**Mus musculus Pgm2 Phosphopentomutase (entries 1 to 208 of 417)**

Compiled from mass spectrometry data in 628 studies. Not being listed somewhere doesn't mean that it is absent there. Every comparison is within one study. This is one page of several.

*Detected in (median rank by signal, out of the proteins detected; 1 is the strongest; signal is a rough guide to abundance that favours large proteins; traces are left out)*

liver sinusoidal endothelial cells  #74 of 6500 (1 study)
liver endothelial cells  #79 of 4100 (1 study)
plantaris muscle  #25 of 300 (1 study)
cortical astrocytes  #270 of 6500 (1 study)
spleen T cells  #210 of 3300 (1 study)
glomeruli  #450 of 9700 (1 study)
forebrain  #430 of 7600 (1 study)
kidney glomerulus  #500 of 8800 (1 study)
peritoneal mast cells  #380 of 4700 (1 study)
pancreas  #460 of 7000 (3 studies, 150 to 680)
naive CD8+ T cells  #400 of 4700 (2 studies, 380 to 430)
glomerular endothelial cells  #380 of 4000 (1 study)
Paneth cells (Mus musculus with Salmonella enterica)  #430 of 4600 (1 study)
marginal zone B cells  #440 of 4900 (1 study)
splenic marginal zone B cells  #450 of 4900 (1 study)
proximal colon  #500 of 5900 (1 study)
Paneth cells  #460 of 4600 (1 study)
large intestine  #590 of 7300 (1 study)
naive CD4+ T cells  #420 of 3500 (4 studies, 310 to 480)
intestine  #590 of 6000 (4 studies, 210 to 2000)
small intestine  #550 of 5200 (3 studies, 460 to 700)
ML-1 cells  #650 of 7000 (1 study)
CD4+ T cells  #630 of 6100 (9 studies, middle half 500 to 1900)
LLC cells  #600 of 5500 (1 study)
cecum  #530 of 4200 (1 study)
distal colon  #650 of 6000 (1 study)
N9 microglia  #670 of 6300 (1 study)
colonic mucus  #340 of 1500 (1 study)
spleen B cells  #690 of 5900 (2 studies, 610 to 780)
gastric epithelial cells  #600 of 4400 (1 study)
lung neutrophils  #570 of 4000 (2 studies, 460 to 690)
spleen  #720 of 6300 (12 studies, middle half 500 to 1100)
B16 cells  #710 of 5600 (1 study)
preMegE bone marrow progenitors  #620 of 4200 (1 study)
muscle  #560 of 3500 (2 studies, 47 to 1100)
preCFU-E bone marrow progenitors  #650 of 4400 (1 study)
bEnd.3 cells  #720 of 5300 (2 studies, 660 to 770)
monocytic MDSCs  #420 of 1900 (1 study)
B16-F10 cells  #840 of 7400 (1 study)
activated B cells  #870 of 7800 (2 studies, 770 to 960)
ileum  #610 of 3800 (2 studies, 420 to 810)
podocytes  #770 of 5500 (2 studies, 640 to 900)
pancreatic islets  #800 of 5700 (6 studies, 400 to 1300)
peritoneal exudate cells  #740 of 4700 (1 study)
diaphragm  #850 of 6100 (1 study)
lung fibroblasts  #920 of 7100 (1 study)
Hoxb8-derived neutrophils  #690 of 3900 (1 study)
brain endothelial cells  #680 of 3700 (6 studies, 160 to 1100)
colon  #650 of 3300 (12 studies, middle half 530 to 690)
kidney (Mus musculus with Mouse kidney parvovirus)  #520 of 2100 (1 study)
microglia  #850 of 5600 (10 studies, middle half 640 to 1000)
intestinal organoids  #770 of 4600 (3 studies, 760 to 990)
lung  #840 of 5400 (20 studies, middle half 600 to 1000)
T cells  #820 of 5100 (4 studies, 450 to 2500)
spinal cord macrophages  #1100 of 8400 (1 study)
peritoneal macrophages  #960 of 6800 (1 study)
activated CD4+ T cells  #800 of 4600 (2 studies, 690 to 900)
colon epithelial cells  #800 of 4700 (5 studies, 420 to 1200)
jejunum  #810 of 4500 (4 studies, 390 to 970)
dorsal root ganglion macrophages  #520 of 1900 (1 study)
reticulocytes  #560 of 2000 (1 study)
muscle stem cells  #960 of 5900 (2 studies, 470 to 1400)
splenic red pulp macrophages  #1000 of 6400 (1 study)
C2C12 cells  #980 of 6100 (2 studies, 900 to 1100)
natural killer cells  #860 of 4600 (2 studies, 260 to 1500)
alveolar type 2 cells  #780 of 3700 (1 study)
leukemia stem cells  #1000 of 6100 (2 studies, 760 to 1200)
lineage-negative bone marrow cells  #820 of 4000 (1 study)
ovary  #1100 of 6900 (2 studies, 890 to 1300)
mesangial cells  #780 of 3500 (1 study)
tear fluid  #480 of 1300 (2 studies, 250 to 710)
morula  #880 of 4300 (2 studies, 490 to 1300)
lung adenocarcinoma cells  #1000 of 5500 (1 study)
stomach  #1200 of 7700 (3 studies, 1100 to 1200)
cultured microglia  #1100 of 7000 (1 study)
submandibular gland  #850 of 3900 (1 study)
colon epithelium (Mus musculus with Citrobacter rodentium)  #1100 of 6300 (1 study)
colon (Mus musculus with Citrobacter rodentium)  #960 of 4700 (1 study)
sublingual gland  #870 of 3900 (1 study)
intestinal epithelial cells  #1200 of 7300 (1 study)
LM3 cells  #1100 of 5800 (1 study)
NSC-34 cells  #1100 of 6300 (1 study)
neocortex  #1000 of 5100 (1 study)
splenic CD4+ T cells  #600 of 1700 (1 study)
paw skin  #1200 of 6900 (2 studies)
Th17 cells  #990 of 4600 (2 studies, 570 to 1400)
embryo head  #1300 of 7400 (1 study)
lung endothelial cells  #440 of 900 (1 study)
tenocytes  #1200 of 6200 (1 study)
cortical cultures  #970 of 4200 (1 study)
glomerulus  #990 of 4200 (5 studies, 820 to 2100)
bone marrow neutrophils  #980 of 4000 (3 studies, 590 to 1100)
AML cells  #1200 of 5600 (1 study)
B cells  #1200 of 6000 (3 studies, 510 to 1600)
subcutaneous white adipose tissue  #1200 of 6100 (3 studies, 1200 to 1500)
gonadal adipose tissue  #1300 of 6400 (1 study)
kidney  #1200 of 5700 (21 studies, middle half 1100 to 1700)
thymus  #1400 of 7800 (3 studies, 1200 to 1600)
calvaria  #1100 of 4600 (1 study)
forearm bone  #1300 of 6400 (1 study)
Ba/F3 cells  #1100 of 4900 (3 studies, 610 to 1500)
Hoxb8 progenitor cells  #1100 of 4800 (1 study)
skeletal muscle endothelial cells  #470 of 810 (1 study)
spinal cord stem cell cultures  #1200 of 4900 (1 study)
subcutaneous adipose tissue  #1300 of 6200 (2 studies, 960 to 1700)
bone marrow-derived macrophages  #1100 of 4300 (12 studies, middle half 870 to 1400)
synovial fluid  #740 of 2000 (1 study)
cortical cultures (Mus musculus with Human alphaherpesvirus 1)  #1100 of 4100 (1 study)
small intestine epithelium  #1100 of 4200 (2 studies, 950 to 1300)
osteoclasts  #1000 of 3400 (1 study)
iKras PDAC cells  #1200 of 5100 (1 study)
MPC3 cells  #880 of 2500 (1 study)
blood progenitor cells  #1600 of 8300 (1 study)
adipose tissue  #1400 of 6500 (1 study)
bone marrow  #1400 of 6200 (3 studies, 1000 to 1600)
bone marrow monocytes  #1100 of 4100 (1 study)
Hoxb8-FL cells  #900 of 2600 (1 study)
thoracic aorta  #1600 of 7900 (1 study)
8-cell embryo  #1100 of 3900 (2 studies, 1000 to 1200)
cancer-associated fibroblasts  #1300 of 5500 (1 study)
colon crypt stem cells  #720 of 1600 (1 study)
MII oocytes  #1300 of 5200 (3 studies, 1300 to 1600)
late 2-cell embryo  #1300 of 5200 (2 studies, 1300 to 1400)
fibroblasts  #1400 of 6400 (2 studies, 1400 to 1500)
circle of Willis  #1100 of 4000 (1 study)
preosteoclasts  #1400 of 5600 (1 study)
pelvis  #1400 of 6100 (1 study)
oocytes  #980 of 2800 (4 studies, 750 to 1400)
visceral adipose tissue  #1500 of 6300 (2 studies, 1400 to 1500)
pancreatic cancer organoids  #1400 of 5100 (1 study)
femur  #1500 of 6200 (1 study)
blood plasma  #800 of 1700 (2 studies, 730 to 860)
embryonic fibroblasts  #1400 of 5500 (23 studies, middle half 1200 to 1700)
colon secretory progenitor cells  #650 of 1100 (1 study)
CD8+ T cells  #1600 of 6700 (12 studies, middle half 850 to 2500)
MH22a cells  #1500 of 6300 (1 study)
pericytes  #1400 of 5000 (1 study)
cochlea  #700 of 1300 (1 study)
full-grown oocytes  #1200 of 3800 (2 studies, 970 to 1400)
late 1-cell embryo  #1400 of 5200 (2 studies, 1300 to 1500)
epididymal white adipose tissue  #1400 of 4800 (5 studies, 1100 to 1900)
blood basophils  #1200 of 3700 (1 study)
heart endothelial cells  #560 of 820 (1 study)
C2C12 myoblasts  #820 of 1700 (1 study)
cortical thymic epithelial cells  #1100 of 2900 (1 study)
4-cell embryo  #1200 of 3600 (2 studies, 1100 to 1300)
reprogrammed hepatocytes  #1200 of 3800 (1 study)
embryonic cerebral cortex  #1600 of 6200 (2 studies, 1500 to 1600)
Th2 cells  #1700 of 7200 (2 studies, 1500 to 1900)
oocytes and preimplantation embryos  #1000 of 2600 (1 study)
Hoxb8-derived macrophages  #1500 of 5100 (2 studies, 1400 to 1500)
colon absorptive progenitor cells  #830 of 1600 (1 study)
cortical GFP-negative cells  #1300 of 3900 (2 studies, 1100 to 1500)
neuroblastoma tumor  #1900 of 8200 (2 studies, 1200 to 2500)
hematopoietic stem cells  #810 of 1500 (3 studies, 570 to 870)
lung tumor  #1500 of 5000 (2 studies, 1200 to 1700)
heart left ventricle  #1500 of 5000 (3 studies, 970 to 2100)
blood myeloid cells  #1600 of 6000 (1 study)
ileum (Mus musculus with Schistosoma mansoni)  #680 of 1100 (1 study)
IMG microglial cells  #1800 of 7700 (2 studies, 1700 to 1900)
gonadal white adipocytes  #1800 of 7600 (1 study)
retinal progenitor cells  #1400 of 4700 (1 study)
tendon  #1100 of 3000 (2 studies, 690 to 1600)
saliva  #1100 of 2700 (1 study)
AML12 cells  #1400 of 4100 (3 studies, 1300 to 1600)
retina  #1600 of 5400 (6 studies, 600 to 2300)
cytotoxic T cells  #1700 of 6600 (5 studies, 1600 to 2200)
posterior presomitic mesoderm  #1800 of 7400 (1 study)
RIL-175 cells  #940 of 1900 (1 study)
skin  #1100 of 2700 (3 studies, 800 to 1200)
right atrium  #1600 of 5500 (2 studies)
lymph node T cells  #1800 of 7000 (1 study)
calvarial osteoblasts  #1500 of 4800 (1 study)
neural retina  #1700 of 6200 (2 studies, 1500 to 2000)
alveolar macrophages  #1400 of 4000 (1 study)
C2C12 myotubes  #1400 of 3800 (3 studies, 950 to 4600)
anterior presomitic mesoderm  #1900 of 7500 (1 study)
neural stem cells  #1800 of 6500 (2 studies, 1400 to 2200)
NIH-3T3 cells  #1600 of 5300 (6 studies, 1200 to 2300)
CT26 cells  #1000 of 2100 (1 study)
skin fibroblasts  #1700 of 5400 (1 study)
colon enterocytes  #870 of 1500 (1 study)
CGR8 cells  #1800 of 6000 (1 study)
LSK hematopoietic stem and progenitor cells  #890 of 1500 (1 study)
embryonic stem cells  #1600 of 5100 (22 studies, middle half 1200 to 2600)
NCU10K cells  #1400 of 3600 (1 study)
thalamus  #2200 of 8800 (1 study)
kidney abscess (Mus musculus with Staphylococcus aureus)  #1100 of 2100 (1 study)
fetal liver HSPCs  #1300 of 3300 (1 study)
BV-2 cells  #1800 of 6100 (4 studies, 1500 to 2900)
cardiomyocytes  #1800 of 5800 (2 studies, 1600 to 1900)
somites  #2000 of 7500 (1 study)
right ventricle  #1700 of 4900 (3 studies, 1600 to 2500)
CLU177 cells  #1500 of 4100 (1 study)
RAW264.7 cells  #1800 of 5300 (3 studies, 1700 to 2300)
mini-oocytes  #1900 of 6000 (1 study)
left atrium  #1800 of 5300 (2 studies)
small cell lung cancer cells  #1800 of 5700 (1 study)
immortalized bone marrow-derived macrophages  #1700 of 5100 (3 studies, 1200 to 3500)
aorta  #1600 of 4400 (3 studies, 1500 to 1900)
cerebral microvessels  #1200 of 2300 (1 study)
brown adipose tissue  #1700 of 4700 (8 studies, middle half 1300 to 2100)
immortalized macrophages  #1500 of 3400 (2 studies, 1300 to 1600)
trachea  #890 of 1300 (1 study)
intestinal crypts  #1500 of 3800 (2 studies, 790 to 2300)
mast cells  #2000 of 6600 (1 study)
1-cell embryo  #1200 of 2500 (1 study)
GT1-7 cells  #1500 of 3700 (1 study)